## BT_4592 – Sec translocon accessory complex subunit YajC, Bacteroides thetaiotaomicron [Q89YY8]

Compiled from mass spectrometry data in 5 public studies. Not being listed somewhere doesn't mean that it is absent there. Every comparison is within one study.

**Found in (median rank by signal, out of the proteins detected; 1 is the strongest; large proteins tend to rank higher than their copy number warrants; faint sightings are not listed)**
cultured cells [no. 480 of 1900 (4 studies, 160 to 880)]
cultured cells (Bacteroides thetaiotaomicron with Agathobacter rectalis) [no. 800 of 2000 (1 study)]

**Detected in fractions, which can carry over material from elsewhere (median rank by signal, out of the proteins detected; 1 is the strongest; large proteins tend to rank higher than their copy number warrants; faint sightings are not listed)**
cultured cells, membranes [no. 78 of 3200 (1 study)]